## DARS2, Aspartate--tRNA ligase, mitochondrial in Homo sapiens (entries 1 to 286 of 859)

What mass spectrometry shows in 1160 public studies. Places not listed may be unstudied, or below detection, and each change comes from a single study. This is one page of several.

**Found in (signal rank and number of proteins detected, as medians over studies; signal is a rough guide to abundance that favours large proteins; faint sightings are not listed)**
• NCI-H660 cells: #220 of 9500 (1 study)
• NCI-H929 cells: #310 of 8500 (1 study)
• VM-Cub-1 cells: #160 of 2400 (1 study)
• prostate tumor orthograft (Homo sapiens with Mus musculus): #200 of 3000 (1 study)
• Flp-In T-REx 293 cells: #430 of 8300 (1 study)
• D283 Med cells: #470 of 9600 (1 study)
• JJN-3 cells: #520 of 8400 (1 study)
• PEO1 cells: #470 of 6300 (1 study)
• N/TERT-1 keratinocytes: #490 of 6900 (1 study)
• ML-2 cells: #460 of 5800 (1 study)
• SW1710 cells: #310 of 2500 (1 study)
• SF188 cells: #330 of 2800 (1 study)
• A549-hACE2 cells: #530 of 6700 (1 study)
• HBLAK cells: #320 of 2400 (1 study)
• Burkitt lymphoma tumor: #460 of 4900 (1 study)
• proximal tubular epithelial cells: #540 of 6400 (1 study)
• A549-hACE2 cells (Homo sapiens with Severe acute respiratory syndrome coronavirus 2): #560 of 6700 (1 study)
• mature monocyte-derived dendritic cells: #460 of 3800 (1 study)
• SU-DIPGXIII cells: #400 of 2600 (1 study)
• A375R cells: #590 of 5600 (1 study)
• kidney tubulointerstitium: #660 of 6800 (1 study)
• T-REx-293 cells: #690 of 7100 (2 studies, 560 to 820)
• OMM2.3 cells: #470 of 3300 (1 study)
• Huh7 cells (Homo sapiens with Severe acute respiratory syndrome coronavirus 2): #730 of 7600 (1 study)
• UPMD2 cells: #480 of 3200 (1 study)
• PSN1 cells: #810 of 8900 (1 study)
• pancreatic cancer cells: #680 of 6300 (3 studies, 480 to 1400)
• cultured breast cell line: #720 of 6900 (1 study)
• Calu-3 cells: #760 of 7400 (2 studies, 710 to 800)
• OVCAR-3 cells: #830 of 8700 (2 studies, 400 to 1300)
• SCaBER cells: #660 of 5400 (1 study)
• OCI-AML2 cells: #660 of 5200 (2 studies, 480 to 840)
• Huh7 cells (Homo sapiens with SARS coronavirus): #740 of 6500 (1 study)
• Huh7 cells (Homo sapiens with MERS coronavirus): #780 of 6900 (1 study)
• 293T cells (Homo sapiens with Severe acute respiratory syndrome coronavirus 2): #830 of 7600 (1 study)
• LNCaP-abl cells: #410 of 1900 (1 study)
• RH36 cells: #620 of 4300 (1 study)
• HEK293 Flp-In cells: #880 of 8400 (1 study)
• KYSE-270 cells: #900 of 8300 (1 study)
• 293T cells: #730 of 5400 (2 studies, 700 to 770)
• 22Rv1 cells: #740 of 5100 (9 studies, middle half 690 to 1500)
• SKM-1 cells: #800 of 6000 (1 study)
• Hep3B2.1-7 cells: #840 of 6600 (1 study)
• NB1 cells: #960 of 8300 (2 studies, 640 to 1300)
• BT-474 cells: #810 of 5800 (4 studies, 470 to 1000)
• iPSC-derived dopaminergic neurons: #1000 of 8800 (1 study)
• EA.hy926 cells: #950 of 7900 (2 studies)
• cultured cancer cells: #990 of 8300 (1 study)
• SEM cells: #980 of 8100 (1 study)
• H1299 cells: #930 of 7300 (3 studies, 760 to 1400)
• GSC456 glioblastoma stem cells: #910 of 7000 (1 study)
• Calu-3 cells (Homo sapiens with Severe acute respiratory syndrome coronavirus 2): #940 of 7400 (4 studies, 830 to 1500)
• kidney cortex: #750 of 4600 (2 studies, 700 to 800)
• MUTZ-3 cells: #710 of 4200 (1 study)
• OCI-AML5 cells: #850 of 5900 (1 study)
• LNCaP cells: #780 of 5000 (8 studies, middle half 620 to 990)
• HEK293T cells: #810 of 5300 (45 studies, middle half 610 to 940)
• OV231 cells: #940 of 7200 (1 study)
• HMy2.C1R cells: #980 of 7700 (1 study)
• acute myeloid leukemia cells: #740 of 4300 (1 study)
• 1321N1 cells: #1200 of 11000 (1 study)
• gastric cancer cell lines: #980 of 7500 (1 study)
• heart left ventricle: #740 of 4300 (4 studies, 570 to 980)
• H441 cells: #990 of 7600 (3 studies, 980 to 1000)
• intestine: #580 of 2600 (1 study)
• lung adenocarcinoma cells: #970 of 7100 (2 studies, 530 to 1400)
• A549 cells (Homo sapiens with Simian adenovirus Y25 with Severe acute respiratory syndrome coronavirus 2): #930 of 6400 (1 study)
• OVSAHO cells: #820 of 5000 (1 study)
• LS180 cells: #1200 of 11000 (1 study)
• KG-1 cells: #900 of 6000 (1 study)
• RD cells: #1000 of 7700 (2 studies, 800 to 1300)
• MIA PaCa-2 cells: #850 of 5200 (11 studies, middle half 750 to 1100)
• LS1034 cells: #1100 of 7900 (1 study)
• SK-N-BE(2) cells: #970 of 6600 (2 studies, 780 to 1200)
• HSC-6 cells: #690 of 3200 (1 study)
• HCC1937 cells: #770 of 4100 (1 study)
• osteosarcoma cells: #1000 of 7100 (1 study)
• SIG-M5 cells: #940 of 5800 (1 study)
• THP-1 macrophages (Homo sapiens with Vaccinia virus): #1100 of 7200 (1 study)
• prostate cancer cells: #840 of 4500 (4 studies, 610 to 1200)
• jejunal enterocytes: #1000 of 6200 (1 study)
• OECM-1 cells: #1100 of 6700 (1 study)
• A549-ACE2 cells: #970 of 5700 (3 studies, 820 to 1100)
• right atrium: #940 of 5200 (2 studies, 910 to 960)
• A375 cells: #980 of 5800 (15 studies, middle half 640 to 1200)
• glioma stem cells: #1100 of 7000 (3 studies, 1000 to 2700)
• choroid plexus organoids: #1000 of 6300 (1 study)
• DKFZ-BT66 cells: #980 of 5700 (1 study)
• QBI-293 cells: #1100 of 7000 (1 study)
• trophectoderm-like cells: #1200 of 8600 (1 study)
• A549-ACE2 cells (Homo sapiens with Severe acute respiratory syndrome coronavirus 2): #980 of 5700 (3 studies, 880 to 1100)
• iPSC-derived cardiomyocytes: #1000 of 6000 (7 studies, 880 to 2500)
• HCCLM3 cells: #1000 of 5800 (1 study)
• SW1463 cells: #1200 of 8600 (1 study)
• A549 cells (Homo sapiens with Human adenovirus C serotype 5): #980 of 5600 (1 study)
• peripheral blood AML blasts: #980 of 5500 (1 study)
• SK-N-BE(2) cells (Homo sapiens with Human alphaherpesvirus 3): #980 of 5600 (1 study)
• cervical squamous cell carcinoma cells: #1000 of 6300 (1 study)
• KCNR cells: #1200 of 8700 (1 study)
• WM239A cells: #1100 of 7200 (1 study)
• differentiated neurons: #750 of 3200 (1 study)
• A549 cells: #1100 of 6300 (27 studies, middle half 890 to 1400)
• SU.86.86 cells: #1200 of 7900 (1 study)
• pericytes: #1100 of 6500 (1 study)
• A549 cells (Homo sapiens with Influenza A virus): #1200 of 8600 (3 studies, 620 to 1700)
• left atrium: #980 of 5300 (1 study)
• B-ALL cells: #580 of 1800 (1 study)
• BT-20 cells: #1100 of 6000 (2 studies, 910 to 1200)
• giant cell tumor of bone cells: #1100 of 7000 (1 study)
• peripheral blood leukemia cells: #1000 of 5600 (3 studies, 820 to 1000)
• HMC3 cells: #1200 of 8100 (2 studies, 1200 to 1300)
• Huh7 xenograft tumor (Homo sapiens with Mus musculus): #910 of 4400 (1 study)
• lymphoma cell lines: #1300 of 9100 (1 study)
• SH-SY5Y cells: #1200 of 7100 (15 studies, middle half 960 to 1400)
• A2780 cells: #1200 of 7300 (3 studies, 830 to 1200)
• medulloblastoma tumor: #1300 of 8300 (1 study)
• LP-1 cells: #1300 of 8100 (1 study)
• patient-derived tumoroids: #1100 of 6600 (1 study)
• OPM-2 cells: #1300 of 8100 (1 study)
• HFFF2 cells: #1100 of 6700 (1 study)
• LN-229 cells: #750 of 2900 (1 study)
• chronic lymphocytic leukemia cells: #870 of 3800 (3 studies, 850 to 1000)
• MCF10A cells: #1100 of 5600 (9 studies, middle half 900 to 1200)
• Flp-In 293 cells: #1200 of 7700 (1 study)
• SK-N-SH cells: #820 of 3300 (1 study)
• HEK293 cells: #1100 of 5500 (51 studies, middle half 750 to 1400)
• tumor pericytes: #1100 of 5600 (1 study)
• A549-ACE2 cells (Homo sapiens with Severe acute respiratory syndrome-related coronavirus): #1100 of 5700 (1 study)
• MCF7 and T47D cells: #1200 of 7400 (1 study)
• CHME3 cells: #890 of 3800 (1 study)
• PNT1A cells: #1100 of 5300 (1 study)
• T47D cells: #950 of 4300 (8 studies, middle half 790 to 1100)
• PLB-985 cells: #1100 of 5900 (1 study)
• left ventricle: #1000 of 5000 (5 studies, 820 to 1200)
• UPMM2 cells: #800 of 3000 (1 study)
• mammary xenograft tumor (Homo sapiens with Mus musculus): #1300 of 8100 (1 study)
• DKFZ-BT40 cells: #1100 of 5600 (1 study)
• HSMM-C3 cells: #940 of 4100 (1 study)
• CD4+ T cells: #1300 of 7700 (2 studies, 1100 to 1500)
• AML blasts: #1100 of 5800 (2 studies, 1000 to 1200)
• UPMM3 cells: #840 of 3200 (1 study)
• LS174T cells: #1100 of 6000 (1 study)
• mobilized peripheral blood CD34+ cells: #1400 of 8300 (1 study)
• SaOS-2 cells: #1200 of 7000 (1 study)
• AsPC-1 cells: #940 of 4000 (3 studies, 940 to 1100)
• NBL-S cells: #930 of 3900 (1 study)
• bone marrow plasma cells: #1100 of 4900 (2 studies, 610 to 1500)
• MCF-7 cells: #980 of 4200 (33 studies, middle half 680 to 1200)
• NCI-H838 cells: #850 of 3100 (1 study)
• Huh7 cells: #1300 of 7300 (10 studies, middle half 890 to 2100)
• interventricular septum: #1100 of 5400 (1 study)
• Mast97 cells: #1400 of 8700 (1 study)
• jejunal mucosa: #1200 of 6400 (1 study)
• jejunal enteroids: #1200 of 6700 (1 study)
• CD34+ hematopoietic stem/progenitor cells: #1300 of 7000 (1 study)
• colorectal cancer organoids: #1200 of 6300 (2 studies, 1000 to 1400)
• monocyte-derived mature dendritic cells: #960 of 3900 (1 study)
• valve interstitial cells: #1300 of 7600 (1 study)
• Huh1 cells: #1200 of 5900 (2 studies, 1100 to 1200)
• SK-N-SH cells (Homo sapiens with Japanese encephalitis virus): #870 of 3200 (1 study)
• SK-N-SH cells (Homo sapiens with West Nile virus): #880 of 3200 (1 study)
• OKF6/TERT1 cells: #1000 of 4100 (1 study)
• metastatic tumor: #710 of 2100 (1 study)
• right atrial appendage: #980 of 3900 (1 study)
• MV4-11 cells: #1300 of 6300 (6 studies, 1100 to 2600)
• ME-1 cells: #1200 of 5800 (1 study)
• MAST109 cells: #1500 of 8700 (1 study)
• OCI-AML3 cells: #1000 of 4300 (3 studies, 810 to 1900)
• BE(2)-C cells: #1200 of 5400 (2 studies, 930 to 1400)
• A549 cells (Homo sapiens with Influenza B virus): #1200 of 5300 (1 study)
• enteroids: #1300 of 6300 (1 study)
• kidney: #900 of 3200 (7 studies, 560 to 1800)
• KM12 cells: #1200 of 5500 (2 studies, 1100 to 1300)
• HEL92.1.7 cells: #1200 of 5800 (1 study)
• medulloblastoma: #1400 of 7700 (2 studies, 1200 to 1600)
• HaCaT cells: #1000 of 3900 (7 studies, 870 to 1800)
• 143B cells: #1100 of 4500 (1 study)
• brain organoids (Homo sapiens with Oropouche virus): #1200 of 5200 (1 study)
• BT12 cells: #800 of 2400 (1 study)
• Ramos cells: #1200 of 5500 (4 studies, 980 to 1700)
• Ewing sarcoma xenograft tumors (Homo sapiens with Mus musculus): #1200 of 5600 (1 study)
• left atrial appendage: #780 of 2200 (1 study)
• Panc 10.05 cells: #1200 of 5500 (1 study)
• SK-MEL-28 cells: #1400 of 7000 (2 studies, 1200 to 1600)
• HEK293T cells (Homo sapiens with Severe acute respiratory syndrome coronavirus 2): #1200 of 5200 (1 study)
• K562 cells: #1300 of 6000 (22 studies, middle half 1100 to 1700)
• JHOC-5 cells: #1400 of 6900 (2 studies, 1300 to 1500)
• LNCaP AI cells: #1400 of 6700 (1 study)
• BT-549 cells: #1300 of 5900 (4 studies, 610 to 1600)
• Merkel cell carcinoma xenograft tumor (Homo sapiens with Mus musculus): #1800 of 11000 (1 study)
• leukemic stem/progenitor cells: #1500 of 7800 (1 study)
• PL-21 cells: #1300 of 5700 (1 study)
• iPSC-derived macrophages: #1100 of 4500 (4 studies, 820 to 2100)
• OV81.2 cells: #1400 of 7200 (1 study)
• pericytes (Homo sapiens with Human immunodeficiency virus 1 with Severe acute respiratory syndrome coronavirus 2): #1400 of 6500 (1 study)
• HPAC cells: #1400 of 6100 (1 study)
• AC16 cells: #1400 of 6500 (2 studies, 1300 to 1500)
• HAP1 cells: #1400 of 7000 (12 studies, middle half 1100 to 1800)
• MO3.13 cells: #850 of 2400 (2 studies, 760 to 940)
• TT cells: #1600 of 8100 (1 study)
• CD4+CCR6+ T cells: #1200 of 5000 (1 study)
• HL-60 cells: #1200 of 4600 (6 studies, 650 to 1700)
• pancreas: #1300 of 5400 (4 studies, 890 to 1700)
• liver sinusoidal endothelial cells: #1400 of 6800 (1 study)
• NIH:OVCAR-3 cells: #1200 of 4900 (1 study)
• HEK293A cells: #1200 of 4400 (1 study)
• colon goblet cells: #1400 of 6800 (1 study)
• SK-MEL-2 cells: #1400 of 6600 (1 study)
• SNU-423 cells: #1400 of 6600 (1 study)
• Caco-2 cells: #1200 of 4900 (6 studies, 780 to 2200)
• MM6 cells: #1400 of 5900 (1 study)
• MEL202 R625G-DEG cells: #1600 of 7900 (1 study)
• vertebra bone marrow: #1300 of 5400 (1 study)
• Hs 578T cells: #1300 of 5800 (1 study)
• 92-1 cells: #970 of 2900 (1 study)
• ovarian clear cell carcinoma cells: #1400 of 6100 (1 study)
• T24 cells: #1400 of 5700 (3 studies, 1000 to 1700)
• exocrine pancreas: #1400 of 5800 (2 studies, 910 to 1800)
• MNT-1 cells: #1400 of 5800 (2 studies, 1300 to 1400)
• pericytes (Homo sapiens with Severe acute respiratory syndrome coronavirus 2): #1400 of 6500 (1 study)
• OCI-Ly1 cells: #1600 of 7900 (1 study)
• DU145 cells: #1400 of 6200 (2 studies, 1200 to 1600)
• skin tumor: #1500 of 6500 (1 study)
• MCF7-TR cells: #1000 of 3100 (1 study)
• Expi293F cells: #1100 of 3400 (1 study)
• KURAMOCHI cells: #1300 of 5100 (1 study)
• HFFF-TERT fibroblasts (Homo sapiens with human cytomegalovirus): #1400 of 5800 (1 study)
• T-ALL cells: #1600 of 7500 (1 study)
• OE19 cells: #1000 of 3200 (1 study)
• organotypic epidermis: #1500 of 6700 (1 study)
• iPSC-derived cardiac cells: #1500 of 6800 (1 study)
• KG-1a cells: #1400 of 6000 (1 study)
• adipocytes: #1100 of 3700 (2 studies, 740 to 1500)
• left ventricle myocardium: #960 of 2700 (2 studies, 880 to 1000)
• RT-112 cells: #930 of 2600 (1 study)
• CD8+ CAR-T cells: #1500 of 6400 (1 study)
• THP-1 macrophages: #1300 of 4800 (8 studies, middle half 1200 to 1500)
• naive T cells: #1400 of 5400 (1 study)
• SW480 cells: #1500 of 6900 (7 studies, 1200 to 1900)
• SK-BR-3 cells: #1400 of 5600 (3 studies, 790 to 3700)
• fibroblasts (Homo sapiens with Human betaherpesvirus 5): #1500 of 6900 (1 study)
• LM3 cells: #1400 of 5300 (1 study)
• SK-HEP-1 cells: #1100 of 3600 (1 study)
• MM.1S cells: #1400 of 5600 (8 studies, middle half 1200 to 1700)
• HD-MB03 cells: #1200 of 4300 (2 studies, 750 to 1700)
• UM-UC-3 cells: #1200 of 4100 (2 studies, 760 to 1600)
• SET-2 cells: #1400 of 5900 (1 study)
• liver metastasis: #1600 of 7000 (1 study)
• ES-2 cells: #1300 of 4800 (1 study)
• MelJuSo cells: #1300 of 5000 (2 studies, 740 to 1900)
• NUGC cells: #900 of 2200 (1 study)
• MDA-MB-415 cells: #1200 of 4000 (1 study)
• A549 cells (Homo sapiens with Severe acute respiratory syndrome coronavirus 2): #1200 of 4100 (4 studies, 880 to 2100)
• heart: #1200 of 4200 (3 studies, 960 to 1400)
• EOL-1 cells: #1500 of 5900 (1 study)
• CD34+ bone marrow cells: #1200 of 4100 (1 study)
• iPSC-derived endothelial cells: #1600 of 6700 (1 study)
• SD-1 cells: #1400 of 5700 (1 study)
• BPH1 cells: #760 of 1600 (1 study)
• HT-1080 cells: #1400 of 5000 (5 studies, 510 to 1700)
• memory T cells: #1400 of 5500 (1 study)
• COR-L24 cells: #1800 of 8500 (1 study)
• placenta barrier model: #1600 of 7000 (1 study)
• H1688 cells: #900 of 2200 (1 study)
• RPMI-8226 cells: #1500 of 6200 (2 studies, 1500 to 1600)
• MOLM-13 cells: #1400 of 4800 (4 studies, 1200 to 1500)
• MDA-MB-468 cells: #1500 of 5600 (5 studies, 940 to 2700)
• cerebral organoids: #1500 of 6100 (5 studies, 1100 to 5100)
• AML cells: #1500 of 5800 (4 studies, 980 to 2500)
• differentiated neural progenitor cells: #1500 of 5900 (1 study)
• peripheral blood leukocytes: #1200 of 4100 (1 study)
• Mono-Mac-6 cells: #1500 of 6000 (1 study)
• Capan-2 cells: #1200 of 3700 (2 studies, 1100 to 1300)
• N/TERT keratinocytes: #1400 of 4700 (1 study)
• C-28/I2 cells: #1200 of 3800 (1 study)
• HepAD38 cells: #1300 of 4400 (1 study)
• iPSC-derived astrocytes: #1600 of 6800 (4 studies, 930 to 2400)
• iPSC-derived microglia: #1600 of 6500 (3 studies, 1300 to 2400)
• A431 cells: #1800 of 7900 (3 studies, 1100 to 2100)
• THP-1 cells (Homo sapiens with Semliki Forest virus): #1400 of 4900 (1 study)
• HFFF2 cells (Homo sapiens with Human betaherpesvirus 5): #1700 of 6800 (1 study)
• SNU-C5 cells (Homo sapiens with Escherichia coli): #1900 of 9100 (1 study)
• NCI-H292 cells: #920 of 2000 (1 study)
• esophagus: #1600 of 5900 (2 studies, 1400 to 1800)
• H460 cells: #1400 of 4800 (2 studies)
• WaGa cells (Homo sapiens with Merkel cell polyomavirus): #1300 of 4200 (1 study)